Clec14a – C-type lectin domain family 14, member a in Rattus norvegicus [Q642B4]

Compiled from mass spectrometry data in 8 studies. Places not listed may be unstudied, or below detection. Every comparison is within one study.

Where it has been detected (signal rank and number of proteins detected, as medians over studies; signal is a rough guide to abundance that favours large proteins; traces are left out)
- urine [#720 of 1900 (1 study)]
- lung [#2200 of 7600 (2 studies, 1700 to 2700)]
- neurointermediate lobe of pituitary [#3700 of 7400 (2 studies)]
- heart [#3700 of 6700 (1 study)]
- spinal cord [#4800 of 7100 (1 study)]

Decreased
- angiotumoroid (tumor cells plus microvascular fragments) vs microvascular fragment spheroid, in angiotumoroids of primary rat breast tumor cells co-cultured with adipose-derived microvascular fragments in low-attachment culture vs spheroids of rat adipose-derived microvascular fragments grown in low-attachment culture: quantified only in MVF spheroid (n=4)